## FGA (Fibrinogen alpha chain) in Equus caballus

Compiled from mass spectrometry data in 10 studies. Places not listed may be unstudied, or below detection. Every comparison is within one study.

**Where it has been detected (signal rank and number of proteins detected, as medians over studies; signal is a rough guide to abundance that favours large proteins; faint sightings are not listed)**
- blood plasma: #12 of 130 (1 study)
- endometrium: #62 of 2000 (1 study)
- peritoneal fluid: #17 of 100 (1 study)
- deep digital flexor tendon: #130 of 3900 (1 study)
- dental pulp: #64 of 880 (1 study)
- right atrium: #160 of 3900 (2 studies, 150 to 160)
- right ventricle: #180 of 4600 (1 study)
- articular cartilage: #150 of 3000 (1 study)
- left atrium: #160 of 3100 (3 studies, 140 to 190)
- common digital extensor tendon: #190 of 3800 (1 study)
- superficial digital flexor tendon: #220 of 4600 (1 study)
- left ventricle: #270 of 3600 (2 studies, 230 to 320)

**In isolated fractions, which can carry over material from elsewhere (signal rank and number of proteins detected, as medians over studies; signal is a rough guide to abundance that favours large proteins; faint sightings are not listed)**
- blood plasma, depleted of abundant proteins: #4 of 930 (1 study)

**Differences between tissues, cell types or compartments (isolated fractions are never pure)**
- deep digital flexor tendon vs common digital extensor tendon — Equus caballus — 1.9× higher (n=19)